Arabidopsis thaliana At2g25940 (Vacuolar-processing enzyme alpha-isozyme)

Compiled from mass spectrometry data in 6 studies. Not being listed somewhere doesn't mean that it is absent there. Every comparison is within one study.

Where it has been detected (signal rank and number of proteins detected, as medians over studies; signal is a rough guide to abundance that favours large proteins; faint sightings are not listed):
  dry seed | #1300 of 2800 (1 study)
  seed | #1600 of 4400 (2 studies, 400 to 2900)
  seedling | #2700 of 4500 (2 studies, 2600 to 2800)

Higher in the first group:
  seeds of Arabidopsis thaliana accession Cvi-0 vs seeds of Arabidopsis thaliana accession Col-0; Cvi-0 vs Col-0, imbibed seeds, monosomal fraction: 3.2× (n=3)

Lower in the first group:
  seeds of Arabidopsis thaliana accession Cvi-0; imbibed (48 h) vs after-ripened seeds, monosomal fraction: 2.4× (n=3)
  whole seedlings of Arabidopsis thaliana Col-0 grown 3 days in the dark; 24 h white light vs 0 h (etiolated): 2× (n=3)
  whole seedlings of Arabidopsis thaliana Col-0 grown 3 days in the dark; 72 h white light vs 0 h (etiolated): 3× (n=3)
  whole seedlings of Arabidopsis thaliana Col-0 grown 3 days in the dark; 96 h white light vs 0 h (etiolated): 2.7× (n=3)